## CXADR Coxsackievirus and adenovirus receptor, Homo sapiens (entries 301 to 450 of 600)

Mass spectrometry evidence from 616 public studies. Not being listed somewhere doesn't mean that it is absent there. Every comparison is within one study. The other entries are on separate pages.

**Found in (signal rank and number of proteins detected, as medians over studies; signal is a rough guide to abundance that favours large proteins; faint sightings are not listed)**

- osteosarcoma cells [rank 4600 of 7100 (1 study)]
- kidney endothelial cells [rank 5000 of 8500 (1 study)]
- proximal tubular epithelial cells [rank 4400 of 6400 (1 study)]
- A431 cells [rank 4900 of 8000 (2 studies, 4500 to 5300)]
- kidney [rank 4400 of 6400 (1 study)]
- choroid plexus organoids [rank 4400 of 6300 (1 study)]
- MM.1S cells [rank 4600 of 6900 (2 studies, 3500 to 5800)]
- OECM-1 cells [rank 4600 of 6700 (1 study)]
- valve interstitial cells [rank 4900 of 7600 (1 study)]
- melanoma [rank 4800 of 7300 (1 study)]
- SW1990 cells [rank 4800 of 7000 (1 study)]
- HUVEC [rank 5500 of 8900 (2 studies, 5200 to 5800)]
- lentoid bodies [rank 5400 of 8700 (1 study)]
- KBM-7 cells [rank 5100 of 7500 (1 study)]
- SK-MEL-147 cells [rank 5300 of 8000 (1 study)]
- kidney tubular epithelial cells [rank 5800 of 9200 (1 study)]

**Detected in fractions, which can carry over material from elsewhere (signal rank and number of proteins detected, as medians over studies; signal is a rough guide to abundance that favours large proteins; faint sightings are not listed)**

- iPSC-derived motor neurons, synaptosomes [rank 79 of 3300 (1 study)]
- T128 cells, cell surface [rank 82 of 2800 (1 study)]
- kidney organoids, cell surface [rank 44 of 350 (1 study)]
- ARPE-19 cells, early endosomes [rank 160 of 2600 (1 study)]
- ARPE-19 cells, extracellular vesicles [rank 130 of 1700 (1 study)]
- HaCaT cells, cell surface [rank 130 of 1100 (1 study)]
- N/TERT keratinocytes, cell surface [rank 240 of 2800 (1 study)]
- SH-SY5Y cells, cell surface [rank 220 of 2300 (1 study)]
- A549 cells, early endosomes (Homo sapiens with Influenza A virus) [rank 400 of 7400 (1 study)]
- PANC-1 cells, cell surface [rank 180 of 1400 (1 study)]
- MCF10A cells, extracellular vesicles [rank 150 of 1000 (1 study)]
- pancreatic cancer cell lines, cell surface [rank 290 of 3600 (1 study)]
- hippocampus, extracellular vesicles [rank 150 of 870 (1 study)]
- OVCAR-8 cells, cell surface [rank 190 of 1300 (1 study)]
- fetal cortex cerebroids, insoluble extracellular matrix fraction [rank 270 of 2500 (1 study)]
- Expi293F cells, extracellular vesicles [rank 290 of 2900 (1 study)]
- lens, urea-insoluble fraction [rank 110 of 400 (1 study)]
- SW480 cells, extracellular vesicles [rank 260 of 2000 (1 study)]
- A549 cells, late endosomes (Homo sapiens with Influenza A virus) [rank 500 of 7200 (1 study)]
- Caco-2 cells, extracellular vesicles [rank 250 of 1700 (1 study)]
- iPSC-derived astrocytes, extracellular vesicles (Homo sapiens with JC polyomavirus) [rank 390 of 3600 (1 study)]
- HEK293T cells, extracellular vesicles [rank 320 of 2300 (4 studies, 69 to 360)]
- skin, amyloid fibril extract [rank 290 of 1900 (1 study)]
- ARPE-19 cells, late endosomes [rank 340 of 2400 (1 study)]
- cardiac progenitor cells, extracellular vesicles [rank 250 of 1300 (1 study)]
- cerebral organoids, extracellular vesicles [rank 260 of 1300 (1 study)]
- HCT116 cells, membranes [rank 450 of 3800 (1 study)]
- lung adenocarcinoma cell lines, membranes [rank 350 of 2200 (1 study)]
- HEK293T cells, lysosomes [rank 400 of 2700 (1 study)]
- MM.1S cells, cell surface [rank 440 of 2900 (1 study)]
- PANC-1 cells, extracellular vesicles [rank 420 of 2500 (1 study)]
- iPSC-derived astrocytes, extracellular vesicles [rank 500 of 3600 (1 study)]
- neuroblastoma xenograft, plasma membrane [rank 660 of 4300 (1 study)]
- LAPC-4 cells, extracellular vesicles [rank 760 of 5600 (1 study)]
- virions (Zaire ebolavirus with Homo sapiens) [rank 610 of 3300 (1 study)]
- IMR-5 cells, plasma membrane [rank 710 of 4500 (1 study)]
- HEK293 cells, soluble fraction [rank 730 of 4300 (1 study)]
- Caco-2 cells, membranes [rank 570 of 2600 (1 study)]
- MIHA cells, extracellular vesicles [rank 500 of 1800 (1 study)]
- SHEP21N cells, membranes [rank 670 of 3200 (1 study)]
- HT-29 cells, extracellular vesicles [rank 590 of 2300 (1 study)]
- L363 cells, cell surface [rank 740 of 3000 (1 study)]
- SK-N-AS cells, plasma membrane [rank 910 of 4400 (1 study)]
- Huh7 cells, cytoplasm [rank 1100 of 5700 (1 study)]
- induced pluripotent stem cells, mitochondria-enriched membranes [rank 810 of 3300 (1 study)]
- HEK293 cells, mitochondria [rank 1100 of 5200 (4 studies, 840 to 1700)]
- hippocampus, RIPA buffer extract [rank 950 of 4200 (1 study)]
- AMO-1 cells, cell surface [rank 860 of 3400 (1 study)]
- amniotic fluid, extracellular vesicles [rank 950 of 4100 (2 studies, 730 to 1200)]
- NBL-S cells, plasma membrane [rank 1000 of 4800 (1 study)]
- Kelly cells, plasma membrane [rank 860 of 3400 (1 study)]
- ascites, extracellular vesicles [rank 850 of 2900 (1 study)]
- plasma cells, cell surface [rank 940 of 3500 (1 study)]
- naive pluripotent stem cells, chromatin [rank 1300 of 5600 (1 study)]
- SH-SY5Y cells, plasma membrane [rank 1200 of 4600 (1 study)]
- NB-EBC1 cells, plasma membrane [rank 1300 of 5000 (1 study)]
- NGP cells, plasma membrane [rank 1500 of 5500 (1 study)]
- rhabdomyosarcoma cells, membranes [rank 1300 of 4500 (1 study)]

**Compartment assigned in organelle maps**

- plasma membrane [U2OS cells, Flp-In 293 cells, HCC827 cells, NCI-H322 cells, HEK293 cells, iNeurons, A549 cells]

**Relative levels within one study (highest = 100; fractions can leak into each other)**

- prostate cancer cell lines 100, endometrium cancer cell lines 94, liver cancer cell lines 88, bone cancer cell lines 75, down to haematopoietic and lymphoid cancer cell lines 7
- HCC70 cells 100, BT-549 cells 98, HCC1187 cells 48, HCC1954 cells 42, down to MCF7 cells 19
- CAL-51 cells 100, HCC38 cells 56, HCC1419 cells 54, HCC1143 cells 46, down to MCF7 cells 15
- HCC1599 cells 100, BT-549 cells 61, SUM185PE cells 53, MDA-MB-468 cells 39, down to MDA-MB-231 cells 20
- cortical neurons 100, neural progenitor cells 9, induced pluripotent stem cells 7
- hepatocytes 100, Kupffer cells 12, hepatic stellate cells 7
- embryoid bodies 100, induced pluripotent stem cells 80, foreskin fibroblasts 11
- induced pluripotent stem cells 100, HT-29 cells 47, RKO cells 6
- embryoid bodies 100, embryonic stem cells 83, foreskin fibroblasts 32
- embryonic stem cells 100, embryoid bodies 65, foreskin fibroblasts 36
- PF-382 cells 100, PEER cells 97, MOLT-13 cells 76, COG-LL-317 cells 68, down to NALM-16 cells 4
- COR-L24 cells 100, TT cells 52, SU.86.86 cells 27, KYSE-270 cells 12
- Caco-2 cells membranes 100, PNT2 cells membranes 16
- induced pluripotent stem cells 100, HUVEC 4, iPSC-derived endothelial cells 4
- CAL-33 cells 100, HEK293T cells 83, SK-N-AS cells 16, Jurkat cells 16
- HLE cells 100, Hep3B cells 95, PLC/PRF/5 cells 80, HepG2 cells 67, down to SNU-387 cells 11
- NCI-H2030 cells 100, SK-MEL-2 cells 31, NCI-H1975 cells 22, LPS141 cells 15, down to BLM cells 5
- HepG2 cells 100, HEK293 cells 33, U2OS cells 31, A549 cells 9, down to MCF7 cells 1
- NCI-H23 cells culture medium 100, NCI-H1975 cells culture medium 29, NCI-H1437 cells culture medium 13
- fractions of neural stem cells: nucleus 100, whole 61, cytosol 31

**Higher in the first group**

- long-term zinc treatment vs untreated — human 22Rv1 prostate cancer cells — 3.1-fold (n=3)
- vemurafenib (24 h) vs untreated — human A375 melanoma cells — 2.9-fold (n=3)
- 3D culture vs 2D adherent culture, control shGFP cells — human A673 Ewing sarcoma cells — 1.5-fold (n=3)
- BT-549 triple-negative breast cancer cells vs non-tumorigenic MCF-10A cells — human BT-549 breast cancer cells vs human MCF-10A breast epithelial cells — 2-fold (n=9)
- 3D culture vs 2D culture — human C3A hepatocellular carcinoma cells — 1.8-fold (n=3)
- development group (neonates and infants) vs children and adults — brain microvessels isolated from post-mortem human cortex — 13-fold (n=10)
- day 25 vs day 0 of differentiation — human cerebral organoids derived from stem cells — 1.6-fold (n=4)
- day 43 vs day 0 of differentiation — human cerebral organoids derived from stem cells — 1.7-fold (n=4)
- day 70 vs day 0 of differentiation — human cerebral organoids derived from stem cells — 1.9-fold (n=4)
- day 120 vs day 0 of differentiation — human cerebral organoids derived from stem cells — 1.6-fold (n=4)
- differentiated cells vs stem cells — differentiated epithelial cells of human colon organoids grown in vitro vs stem cells of human colon organoids grown in vitro — 1.6-fold (n=3)
- 1% O2 vs 20% O2 for 7 days — primary human coronary artery endothelial cells cultured for 7 days — 1.9-fold (n=5)
- neurons vs neural progenitor cells — cortical neurons differentiated from human induced pluripotent stem cells vs neural progenitor cells differentiated from human induced pluripotent stem cells — 7.4-fold (n=6)
- cortical organoids (IDMA medium) vs undifferentiated iPSCs — 10-week cortical organoids differentiated from human induced pluripotent stem cells vs human induced pluripotent stem cells (UCLiOO017-A-1 line) — 7.6-fold (n=3)
- cortical organoids (BrainPhys medium) vs undifferentiated iPSCs — 10-week cortical organoids differentiated from human induced pluripotent stem cells vs human induced pluripotent stem cells (UCLiOO017-A-1 line) — 11-fold (n=3)
- STM METTL3 inhibitor vs DMSO — cultured human cells — 1.7-fold (n=4)
- 14 days of differentiation (PBS) vs undifferentiated — human neural stem cells differentiated in culture for 14 days vs human neural stem cells in culture — 3.1-fold (n=3)
- 30 days of differentiation vs undifferentiated stem cells — human neocortex-derived neuroepithelial stem cell cultures — 3.4-fold (n=3)
- 60 days of differentiation vs undifferentiated stem cells — human neocortex-derived neuroepithelial stem cell cultures — 4.6-fold (n=3)
- 90 days of differentiation vs undifferentiated stem cells — human neocortex-derived neuroepithelial stem cell cultures — 6.7-fold (n=3)
- 120 days of differentiation vs undifferentiated stem cells — human neocortex-derived neuroepithelial stem cell cultures — 2.7-fold (n=2)
- p53 signature vs FOXJ1-negative epithelium — laser-microdissected epithelial cells from human fallopian tube lesions and high-grade serous carcinoma — 1.6-fold (n=5)
- 5 µM FRB44 vs untreated — patient-derived GNS166 glioma stem cells cultured as adherent neural stem cell cultures — 2.2-fold (n=4)
- 5 µM FRB56 vs untreated — patient-derived GNS166 glioma stem cells cultured as adherent neural stem cell cultures — 2.1-fold (n=4)
- chloroquine vs untreated — human Hap1 cells — 1.5-fold (n=2)
- chloroquine vs untreated, both DDI2 knockout — human Hap1 cells — 1.6-fold (n=2)
- gefitinib-resistant HCC827/GR vs parental HCC827 — human HCC827 lung adenocarcinoma cells — 1.9-fold (n=3)
- BRG1 knockout after 8 months vs early time point — human HCT116 colorectal cancer cells — 1.5-fold (n=2)
- E326K GCase overexpression vs empty vector — human Flp-In T-REx HEK293 cells inducibly expressing V5-FLAG-tagged GCase or empty vector — 1.5-fold (n=2)
- L444P GCase overexpression vs empty vector — human Flp-In T-REx HEK293 cells inducibly expressing V5-FLAG-tagged GCase or empty vector — 1.7-fold (n=2)
- ionizing radiation-induced senescence vs proliferating cells — human hTERT RPE-1 retinal pigment epithelial cells — 5-fold (n=4)
- Ngn2-induced neurons (18 days) vs hiPSCs — human hiPSC-derived Ngn2-induced neurons vs human hiPSCs — 2.4-fold (n=2)
- 9 days of differentiation vs undifferentiated iPSCs — human iPSC-derived NGN2-induced glial-free excitatory neurons (igNeurons) differentiated from iPSCs — 4.4-fold (n=3)
- day 40 neurons vs undifferentiated iPSCs — human iPSC-derived NGN2-induced glial-free excitatory neurons (igNeurons) differentiated from iPSCs — 5.5-fold (n=3)
- day 7 of neuronal induction vs undifferentiated iPSCs — human iPSC-derived cells carrying doxycycline-inducible NGN2, cultured feeder-free — 2.3-fold (n=3)
- day 14 of neuronal induction vs undifferentiated iPSCs — human iPSC-derived cells carrying doxycycline-inducible NGN2, cultured feeder-free — 2.9-fold (n=3)
- iPSC 201B7 vs parental dermal fibroblasts — human induced pluripotent stem cells 201B7 vs human dermal fibroblasts HDF1388 in culture — quantified only in iPSC (n=3)
- day 7 of neuronal differentiation vs undifferentiated iPSCs — human KOLF2.1J iPSCs differentiated into neurons in culture — 1.6-fold (n=5)
- day 10 of neuronal differentiation vs undifferentiated iPSCs — human KOLF2.1J iPSCs differentiated into neurons in culture — 2.8-fold (n=5)
- day 14 of neuronal differentiation vs undifferentiated iPSCs — human KOLF2.1J iPSCs differentiated into neurons in culture — 3.8-fold (n=5)
- day 21 of neuronal differentiation vs undifferentiated iPSCs — human KOLF2.1J iPSCs differentiated into neurons in culture — 4.7-fold (n=5)
- day 28 of neuronal differentiation vs undifferentiated iPSCs — human KOLF2.1J iPSCs differentiated into neurons in culture — 5.4-fold (n=5)
- day 5 vs day 3 of doxycycline-induced NGN3 differentiation — human NGN3-inducible iPSC-derived neurons (NGN3m line) differentiated in culture — 2.1-fold (n=3)
- hepatocellular carcinoma vs intrahepatic cholangiocarcinoma on normal liver — fresh-frozen tumour tissue from patients with liver or bile duct cancers — 2.2-fold (n=6)
- day 15 of differentiation vs day 0, wild type — human LUHMES cells differentiated towards neurons in culture — 11-fold (n=3)
- squamous cell carcinoma vs adenocarcinoma — early-stage non-small cell lung cancer tumours — 1.4-fold (n=32)
- long-term estrogen-deprived (LTED) cells in their own estrogen-free medium vs parental cells in normal medium — human MCF7 breast cancer cells — 3.8-fold (n=3)
- tamoxifen-resistant (TAMR) cells with 4-hydroxytamoxifen vs parental cells in normal medium — human MCF7 breast cancer cells — 3.6-fold (n=3)
- long-term estrogen deprivation vs parental regular medium — human MCF7 breast cancer cells — 6.6-fold (n=3)
- palbociclib (7 days) vs DMSO, in serum-containing medium — human MDA-MB-231 breast cancer cells — 2.5-fold (n=2)
- palbociclib (7 days) vs DMSO, serum-free medium for the last 24 h — human MDA-MB-231 breast cancer cells — 1.7-fold (n=3)
- ALKAL2 with lorlatinib vs ALKAL2 alone, 24 h — human NB1 neuroblastoma cells — 1.3-fold (n=2)
- day 59 duct-like organoids vs day 13 pancreatic progenitors — pancreatic cells differentiated in vitro from human embryonic stem cell line HUES8 — 1.6-fold (n=3)
- long-term IFN-beta selection vs long-term mock treatment — immortalised non-neoplastic human PH5CH hepatocytes after six weeks of culture followed by a recovery period — 2.5-fold (n=3)